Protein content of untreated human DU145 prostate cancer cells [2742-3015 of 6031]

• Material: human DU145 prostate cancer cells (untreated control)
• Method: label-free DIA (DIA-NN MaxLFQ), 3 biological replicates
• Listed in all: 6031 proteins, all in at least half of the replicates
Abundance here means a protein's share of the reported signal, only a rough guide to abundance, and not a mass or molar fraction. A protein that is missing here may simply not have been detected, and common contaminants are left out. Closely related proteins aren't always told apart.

| rank | gene name | protein name | share (ppm) |
| --- | --- | --- | --- |
| 2742 | QRICH1 | Transcriptional regulator QRICH1 | 44 |
| 2743 | DDX20 | Probable ATP-dependent RNA helicase DDX20 | 44 |
| 2744 | TOR1B | Torsin-1B | 44 |
| 2745 | STRBP | Spermatid perinuclear RNA-binding protein | 44 |
| 2746 | CFDP1 | Craniofacial development protein 1 | 44 |
| 2747 | SH3GLB2 | Endophilin-B2 | 44 |
| 2748 | CDKAL1 | Threonylcarbamoyladenosine tRNA methylthiotransferase | 44 |
| 2749 | WDR55 | WD repeat-containing protein 55 | 44 |
| 2750 | EIPR1 | EARP and GARP complex-interacting protein 1 | 44 |
| 2751 | CTSC | Dipeptidyl peptidase 1 | 44 |
| 2752 | ZNF326 | DBIRD complex subunit ZNF326 | 44 |
| 2753 | GNL3L | Guanine nucleotide-binding protein-like 3-like protein | 44 |
| 2754 | PVR | Poliovirus receptor | 44 |
| 2755 | SLC26A2 | Sulfate transporter | 44 |
| 2756 | RAB5B | Ras-related protein Rab-5B | 44 |
| 2757 | RBM7 | RNA-binding protein 7 | 44 |
| 2758 | SYNJ2BP | Synaptojanin-2-binding protein | 44 |
| 2759 | ZWILCH | Protein zwilch homolog | 44 |
| 2760 | GNE | Bifunctional UDP-N-acetylglucosamine 2-epimerase/N-acetylmannosamine kinase | 44 |
| 2761 | PFKFB2 | 6-phosphofructo-2-kinase/fructose-2,6-bisphosphatase 2 | 44 |
| 2762 | ERMP1 | Endoplasmic reticulum metallopeptidase 1 | 44 |
| 2763 | ARMC1 | Armadillo repeat-containing protein 1 | 44 |
| 2764 | FKBP10 | Peptidyl-prolyl cis-trans isomerase FKBP10 | 44 |
| 2765 | ANAPC1 | Anaphase-promoting complex subunit 1 | 44 |
| 2766 | H3C1/H3-3A/H3-4/… | Histone H3.1 | 43 |
| 2767 | DOCK5 | Dedicator of cytokinesis protein 5 | 43 |
| 2768 | MRRF | Ribosome-recycling factor, mitochondrial | 43 |
| 2769 | ABCC1 | Multidrug resistance-associated protein 1 | 43 |
| 2770 | SYNPO | Synaptopodin | 43 |
| 2771 | ACTR10 | Actin-related protein 10 | 43 |
| 2772 | TMEM147 | BOS complex subunit TMEM147 | 43 |
| 2773 | GNAI1 | Guanine nucleotide-binding protein G(i) subunit alpha-1 | 43 |
| 2774 | METTL3 | N(6)-adenosine-methyltransferase catalytic subunit METTL3 | 43 |
| 2775 | TFB1M | Dimethyladenosine transferase 1, mitochondrial | 43 |
| 2776 | LEMD3 | Inner nuclear membrane protein Man1 | 43 |
| 2777 | CWF19L1 | CWF19-like protein 1 | 43 |
| 2778 | TYMP | Thymidine phosphorylase | 43 |
| 2779 | STRIP1 | Striatin-interacting protein 1 | 43 |
| 2780 | UBR5 | E3 ubiquitin-protein ligase UBR5 | 43 |
| 2781 | PI4K2A | Phosphatidylinositol 4-kinase type 2-alpha | 43 |
| 2782 | LRWD1 | Leucine-rich repeat and WD repeat-containing protein 1 | 43 |
| 2783 | PBXIP1 | Pre-B-cell leukemia transcription factor-interacting protein 1 | 43 |
| 2784 | UBQLN2 | Ubiquilin-2 | 43 |
| 2785 | BRAT1 | Integrator complex assembly factor BRAT1 | 43 |
| 2786 | PTGES | Prostaglandin E synthase | 43 |
| 2787 | FAAH | Fatty-acid amide hydrolase 1 | 43 |
| 2788 | CCDC22 | Coiled-coil domain-containing protein 22 | 43 |
| 2789 | TDP2 | Tyrosyl-DNA phosphodiesterase 2 | 43 |
| 2790 | METTL16 | RNA N(6)-adenosine-methyltransferase METTL16 | 43 |
| 2791 | THOC3 | THO complex subunit 3 | 43 |
| 2792 | POP7 | Ribonuclease P protein subunit p20 | 43 |
| 2793 | SLC35A4 | SLC35A4 upstream open reading frame protein | 43 |
| 2794 | TMEM11 | Transmembrane protein 11, mitochondrial | 43 |
| 2795 | FNDC3B | Fibronectin type III domain-containing protein 3B | 43 |
| 2796 | MTA1 | Metastasis-associated protein MTA1 | 43 |
| 2797 | GPHN | Gephyrin | 43 |
| 2798 | TPM1 | Tropomyosin alpha-1 chain | 43 |
| 2799 | SDSL | Serine dehydratase-like | 43 |
| 2800 | COX20 | Cytochrome c oxidase assembly protein COX20, mitochondrial | 42 |
| 2801 | CCDC134 | Coiled-coil domain-containing protein 134 | 42 |
| 2802 | MGLL | Monoglyceride lipase | 42 |
| 2803 | KLC2 | Kinesin light chain 2 | 42 |
| 2804 | IREB2 | Iron-responsive element-binding protein 2 | 42 |
| 2805 | EHBP1L1 | EH domain-binding protein 1-like protein 1 | 42 |
| 2806 | ALDH16A1 | Aldehyde dehydrogenase family 16 member A1 | 42 |
| 2807 | NFKB1 | Nuclear factor NF-kappa-B p105 subunit | 42 |
| 2808 | PRPF31 | U4/U6 small nuclear ribonucleoprotein Prp31 | 42 |
| 2809 | PAK4 | Serine/threonine-protein kinase PAK 4 | 42 |
| 2810 | SAAL1 | Protein SAAL1 | 42 |
| 2811 | CRYBG1 | Beta/gamma crystallin domain-containing protein 1 | 42 |
| 2812 | CRYZL1 | Quinone oxidoreductase-like protein 1 | 42 |
| 2813 | MRPL22 | Large ribosomal subunit protein uL22m | 42 |
| 2814 | IFRD2 | Interferon-related developmental regulator 2 | 42 |
| 2815 | NCBP3 | Nuclear cap-binding protein subunit 3 | 42 |
| 2816 | TFCP2 | Alpha-globin transcription factor CP2 | 42 |
| 2817 | GTF2F2 | General transcription factor IIF subunit 2 | 42 |
| 2818 | PPID | Peptidyl-prolyl cis-trans isomerase D | 42 |
| 2819 | DCAF7 | DDB1- and CUL4-associated factor 7 | 42 |
| 2820 | CLPB | Mitochondrial disaggregase | 42 |
| 2821 | FMNL2 | Formin-like protein 2 | 42 |
| 2822 | TCAF1 | TRPM8 channel-associated factor 1 | 42 |
| 2823 | NECAP1 | Adaptin ear-binding coat-associated protein 1 | 42 |
| 2824 | DNTTIP2 | Deoxynucleotidyltransferase terminal-interacting protein 2 | 42 |
| 2825 | NSMAF | Protein FAN | 42 |
| 2826 | RBBP5 | Retinoblastoma-binding protein 5 | 42 |
| 2827 | SPART | Spartin | 42 |
| 2828 | ASH2L | Set1/Ash2 histone methyltransferase complex subunit ASH2 | 42 |
| 2829 | RAB3D | Ras-related protein Rab-3D | 42 |
| 2830 | TOMM5 | Mitochondrial import receptor subunit TOM5 homolog | 42 |
| 2831 | ARFGAP1 | ADP-ribosylation factor GTPase-activating protein 1 | 42 |
| 2832 | LUC7L | Putative RNA-binding protein Luc7-like 1 | 42 |
| 2833 | USP47 | Ubiquitin carboxyl-terminal hydrolase 47 | 42 |
| 2834 | CBR3 | Carbonyl reductase [NADPH] 3 | 42 |
| 2835 | TOR4A | Torsin-4A | 42 |
| 2836 | XRN1 | 5'-3' exoribonuclease 1 | 42 |
| 2837 | WDR75 | WD repeat-containing protein 75 | 42 |
| 2838 | IGBP1 | Immunoglobulin-binding protein 1 | 42 |
| 2839 | DDX10 | Probable ATP-dependent RNA helicase DDX10 | 42 |
| 2840 | STXBP5 | Syntaxin-binding protein 5 | 42 |
| 2841 | GPN1 | GPN-loop GTPase 1 | 42 |
| 2842 | PARD3 | Partitioning defective 3 homolog | 42 |
| 2843 | GIT2 | ARF GTPase-activating protein GIT2 | 42 |
| 2844 | SEPTIN6 | Septin-6 | 42 |
| 2845 | WRNIP1 | ATPase WRNIP1 | 42 |
| 2846 | MAIP1 | m-AAA protease-interacting protein 1, mitochondrial | 41 |
| 2847 | NFATC2IP | NFATC2-interacting protein | 41 |
| 2848 | ARID1A | AT-rich interactive domain-containing protein 1A | 41 |
| 2849 | PGM3 | Phosphoacetylglucosamine mutase | 41 |
| 2850 | BAIAP2 | BAR/IMD domain-containing adapter protein 2 | 41 |
| 2851 | ARMC8 | Armadillo repeat-containing protein 8 | 41 |
| 2852 | RING1 | E3 ubiquitin-protein ligase RING1 | 41 |
| 2853 | MORC3 | MORC family CW-type zinc finger protein 3 | 41 |
| 2854 | USP22 | Ubiquitin carboxyl-terminal hydrolase 22 | 41 |
| 2855 | HEXA | Beta-hexosaminidase subunit alpha | 41 |
| 2856 | DDX31 | ATP-dependent DNA helicase DDX31 | 41 |
| 2857 | CCNB1 | G2/mitotic-specific cyclin-B1 | 41 |
| 2858 | GTF3C1 | General transcription factor 3C polypeptide 1 | 41 |
| 2859 | TRIM56 | E3 ubiquitin-protein ligase TRIM56 | 41 |
| 2860 | ERGIC2 | Endoplasmic reticulum-Golgi intermediate compartment protein 2 | 41 |
| 2861 | ITCH | E3 ubiquitin-protein ligase Itchy homolog | 41 |
| 2862 | TMEM167A | Protein kish-A | 41 |
| 2863 | MIPEP | Mitochondrial intermediate peptidase | 41 |
| 2864 | POFUT1 | GDP-fucose protein O-fucosyltransferase 1 | 41 |
| 2865 | COPS7A | COP9 signalosome complex subunit 7a | 41 |
| 2866 | ISOC2 | Isochorismatase domain-containing protein 2 | 41 |
| 2867 | MAD1L1 | Mitotic spindle assembly checkpoint protein MAD1 | 41 |
| 2868 | PRXL2A | Peroxiredoxin-like 2A | 41 |
| 2869 | SSU72 | RNA polymerase II subunit A C-terminal domain phosphatase SSU72 | 41 |
| 2870 | EXOC7 | Exocyst complex component 7 | 41 |
| 2871 | OSBPL3 | Oxysterol-binding protein-related protein 3 | 41 |
| 2872 | PRKCA | Protein kinase C alpha type | 41 |
| 2873 | GRK2 | Beta-adrenergic receptor kinase 1 | 41 |
| 2874 | PRPF38A | Pre-mRNA-splicing factor 38A | 41 |
| 2875 | ZFPL1 | Zinc finger protein-like 1 | 41 |
| 2876 | GABPA | GA-binding protein alpha chain | 41 |
| 2877 | SPTLC2 | Serine palmitoyltransferase 2 | 41 |
| 2878 | IGF2R | Cation-independent mannose-6-phosphate receptor | 41 |
| 2879 | FLAD1 | FAD synthase | 41 |
| 2880 | UQCRB | Cytochrome b-c1 complex subunit 7 | 41 |
| 2881 | ELMOD2 | ELMO domain-containing protein 2 | 41 |
| 2882 | NDUFS5 | NADH dehydrogenase [ubiquinone] iron-sulfur protein 5 | 41 |
| 2883 | NDUFC2 | NADH dehydrogenase [ubiquinone] 1 subunit C2 | 41 |
| 2884 | TEX264 | Testis-expressed protein 264 | 41 |
| 2885 | WASHC2A | WASH complex subunit 2A | 41 |
| 2886 | YTHDC2 | 3'-5' RNA helicase YTHDC2 | 41 |
| 2887 | NOL7 | U3 small nucleolar RNA-associated protein NOL7 | 41 |
| 2888 | ACADSB | Short/branched chain specific acyl-CoA dehydrogenase, mitochondrial | 41 |
| 2889 | KIF22 | Kinesin-like protein KIF22 | 41 |
| 2890 | MRPS35 | Small ribosomal subunit protein mS35 | 41 |
| 2891 | MAP3K2 | Mitogen-activated protein kinase kinase kinase 2 | 40 |
| 2892 | LAMC2 | Laminin subunit gamma-2 | 40 |
| 2893 | CARHSP1 | Calcium-regulated heat-stable protein 1 | 40 |
| 2894 | RIF1 | Telomere-associated protein RIF1 | 40 |
| 2895 | ZC3H11A | Zinc finger CCCH domain-containing protein 11A | 40 |
| 2896 | PRIM1 | DNA primase small subunit | 40 |
| 2897 | DNAJB12 | DnaJ homolog subfamily B member 12 | 40 |
| 2898 | SCYL2 | SCY1-like protein 2 | 40 |
| 2899 | UBE3C | Ubiquitin-protein ligase E3C | 40 |
| 2900 | MEAK7 | MTOR-associated protein MEAK7 | 40 |
| 2901 | PTP4A2/PTP4A1 | Protein tyrosine phosphatase type IVA 2 | 40 |
| 2902 | RCOR1 | REST corepressor 1 | 40 |
| 2903 | LIG3 | DNA ligase 3 | 40 |
| 2904 | SPAG1 | Sperm-associated antigen 1 | 40 |
| 2905 | PIH1D1 | PIH1 domain-containing protein 1 | 40 |
| 2906 | PANK3 | Pantothenate kinase 3 | 40 |
| 2907 | TMTC3 | Protein O-mannosyl-transferase TMTC3 | 40 |
| 2908 | GCSH | Glycine cleavage system H protein, mitochondrial | 40 |
| 2909 | B2M | Beta-2-microglobulin | 40 |
| 2910 | TELO2 | Telomere length regulation protein TEL2 homolog | 40 |
| 2911 | FAH | Fumarylacetoacetase | 40 |
| 2912 | TM9SF1 | Transmembrane 9 superfamily member 1 | 40 |
| 2913 | PACS1 | Phosphofurin acidic cluster sorting protein 1 | 40 |
| 2914 | FLOT2 | Flotillin-2 | 40 |
| 2915 | CYB5R1 | NADH-cytochrome b5 reductase 1 | 40 |
| 2916 | NBN | Nibrin | 40 |
| 2917 | CUL4A | Cullin-4A | 40 |
| 2918 | TMEM38B | Trimeric intracellular cation channel type B | 40 |
| 2919 | RABAC1 | Prenylated Rab acceptor protein 1 | 40 |
| 2920 | PRRC2A | Protein PRRC2A | 40 |
| 2921 | POLR2A | DNA-directed RNA polymerase II subunit RPB1 | 40 |
| 2922 | CARMIL1 | F-actin-uncapping protein LRRC16A | 40 |
| 2923 | NUCB1 | Nucleobindin-1 | 40 |
| 2924 | BDH1 | D-beta-hydroxybutyrate dehydrogenase, mitochondrial | 40 |
| 2925 | PM20D2 | Xaa-Arg dipeptidase | 40 |
| 2926 | AAGAB | Alpha- and gamma-adaptin-binding protein p34 | 40 |
| 2927 | UBASH3B | Ubiquitin-associated and SH3 domain-containing protein B | 40 |
| 2928 | SLC44A1 | Choline transporter-like protein 1 | 40 |
| 2929 | SIL1 | Nucleotide exchange factor SIL1 | 40 |
| 2930 | POLD3 | DNA polymerase delta subunit 3 | 40 |
| 2931 | SMG8 | Nonsense-mediated mRNA decay factor SMG8 | 40 |
| 2932 | ATP6V0A1 | V-type proton ATPase 116 kDa subunit a 1 | 39 |
| 2933 | COPS5 | COP9 signalosome complex subunit 5 | 39 |
| 2934 | ZNRD2 | Protein ZNRD2 | 39 |
| 2935 | RABL6 | Rab-like protein 6 | 39 |
| 2936 | TBL2 | Transducin beta-like protein 2 | 39 |
| 2937 | ARF5 | ADP-ribosylation factor 5 | 39 |
| 2938 | PNPLA6 | Patatin-like phospholipase domain-containing protein 6 | 39 |
| 2939 | MAP2K2 | Dual specificity mitogen-activated protein kinase kinase 2 | 39 |
| 2940 | INTS5 | Integrator complex subunit 5 | 39 |
| 2941 | SDC4 | Syndecan-4 | 39 |
| 2942 | NFXL1 | NF-X1-type zinc finger protein NFXL1 | 39 |
| 2943 | P3H1 | Prolyl 3-hydroxylase 1 | 39 |
| 2944 | PNKP | Bifunctional polynucleotide phosphatase/kinase | 39 |
| 2945 | EARS2 | Nondiscriminating glutamyl-tRNA synthetase EARS2, mitochondrial | 39 |
| 2946 | SLC38A1 | Sodium-coupled neutral amino acid symporter 1 | 39 |
| 2947 | ECT2 | Protein ECT2 | 39 |
| 2948 | LSM4 | U6 snRNA-associated Sm-like protein LSm4 | 39 |
| 2949 | POLR1G | DNA-directed RNA polymerase I subunit RPA34 | 39 |
| 2950 | MRPS33 | Small ribosomal subunit protein mS33 | 39 |
| 2951 | DHX37 | Probable ATP-dependent RNA helicase DHX37 | 39 |
| 2952 | NDUFB8 | NADH dehydrogenase [ubiquinone] 1 beta subcomplex subunit 8, mitochondrial | 39 |
| 2953 | ZNFX1 | NFX1-type zinc finger-containing protein 1 | 39 |
| 2954 | EXOC3 | Exocyst complex component 3 | 39 |
| 2955 | CASK | Peripheral plasma membrane protein CASK | 39 |
| 2956 | PFKM | ATP-dependent 6-phosphofructokinase, muscle type | 39 |
| 2957 | EMC2 | ER membrane protein complex subunit 2 | 39 |
| 2958 | FBXL18 | F-box/LRR-repeat protein 18 | 39 |
| 2959 | EPS15 | Epidermal growth factor receptor substrate 15 | 39 |
| 2960 | SUPT4H1 | Transcription elongation factor SPT4 | 39 |
| 2961 | ORC5 | Origin recognition complex subunit 5 | 39 |
| 2962 | RBM34 | RNA-binding protein 34 | 39 |
| 2963 | TRAPPC1 | Trafficking protein particle complex subunit 1 | 39 |
| 2964 | GFPT2 | Glutamine--fructose-6-phosphate aminotransferase [isomerizing] 2 | 39 |
| 2965 | MTPAP | Poly(A) RNA polymerase, mitochondrial | 39 |
| 2966 | NHSL3 | NHS-like protein 3 | 39 |
| 2967 | DMAC2L | ATP synthase subunit s, mitochondrial | 39 |
| 2968 | SUCLG2 | Succinate--CoA ligase [GDP-forming] subunit beta, mitochondrial | 39 |
| 2969 | DCUN1D5 | DCN1-like protein 5 | 39 |
| 2970 | STXBP3 | Syntaxin-binding protein 3 | 39 |
| 2971 | SQLE | Squalene monooxygenase | 39 |
| 2972 | GOLM1 | Golgi membrane protein 1 | 39 |
| 2973 | ILK | Scaffold protein ILK | 38 |
| 2974 | RNF214 | RING finger protein 214 | 38 |
| 2975 | TDRKH | Tudor and KH domain-containing protein | 38 |
| 2976 | EXOC5 | Exocyst complex component 5 | 38 |
| 2977 | ARHGEF11 | Rho guanine nucleotide exchange factor 11 | 38 |
| 2978 | UBR7 | Putative E3 ubiquitin-protein ligase UBR7 | 38 |
| 2979 | UPF2 | Regulator of nonsense transcripts 2 | 38 |
| 2980 | TIA1 | Cytotoxic granule associated RNA binding protein TIA1 | 38 |
| 2981 | TUBGCP3 | Gamma-tubulin complex component 3 | 38 |
| 2982 | LRBA | Lipopolysaccharide-responsive and beige-like anchor protein | 38 |
| 2983 | NUP50 | Nuclear pore complex protein Nup50 | 38 |
| 2984 | RAD1 | Cell cycle checkpoint protein RAD1 | 38 |
| 2985 | NDUFA8 | NADH dehydrogenase [ubiquinone] 1 alpha subcomplex subunit 8 | 38 |
| 2986 | PRKACB | cAMP-dependent protein kinase catalytic subunit beta | 38 |
| 2987 | RCE1 | CAAX prenyl protease 2 | 38 |
| 2988 | PRUNE1 | Exopolyphosphatase PRUNE1 | 38 |
| 2989 | IRF2BP1 | Interferon regulatory factor 2-binding protein 1 | 38 |
| 2990 | PLBD2 | Putative phospholipase B-like 2 | 38 |
| 2991 | TSEN34 | tRNA-splicing endonuclease subunit Sen34 | 38 |
| 2992 | MRPL53 | Large ribosomal subunit protein mL53 | 38 |
| 2993 | TIMM29 | Mitochondrial import inner membrane translocase subunit Tim29 | 38 |
| 2994 | GYS1 | Glycogen [starch] synthase, muscle | 38 |
| 2995 | ROCK2 | Rho-associated protein kinase 2 | 38 |
| 2996 | RHOA | Transforming protein RhoA | 38 |
| 2997 | SNF8 | Vacuolar-sorting protein SNF8 | 38 |
| 2998 | HAX1 | HCLS1-associated protein X-1 | 38 |
| 2999 | ORC3 | Origin recognition complex subunit 3 | 38 |
| 3000 | DHODH | Dihydroorotate dehydrogenase (quinone), mitochondrial | 38 |
| 3001 | FAM83H | Protein FAM83H | 38 |
| 3002 | GFM2 | Ribosome-releasing factor 2, mitochondrial | 38 |
| 3003 | KNSTRN | Small kinetochore-associated protein | 38 |
| 3004 | CDK5 | Cyclin-dependent kinase 5 | 38 |
| 3005 | MDC1 | Mediator of DNA damage checkpoint protein 1 | 38 |
| 3006 | MSTO1 | Protein misato homolog 1 | 38 |
| 3007 | PDPR | Pyruvate dehydrogenase phosphatase regulatory subunit, mitochondrial | 38 |
| 3008 | ATP6V1D | V-type proton ATPase subunit D | 38 |
| 3009 | DHX57 | Putative ATP-dependent RNA helicase DHX57 | 38 |
| 3010 | GTF2H2 | General transcription factor IIH subunit 2 | 38 |
| 3011 | VTI1B | Vesicle transport through interaction with t-SNAREs homolog 1B | 38 |
| 3012 | BCL2L1 | Bcl-2-like protein 1 | 38 |
| 3013 | ZFAND1 | AN1-type zinc finger protein 1 | 38 |
| 3014 | KIF23 | Kinesin-like protein KIF23 | 38 |
| 3015 | AURKA | Aurora kinase A | 38 |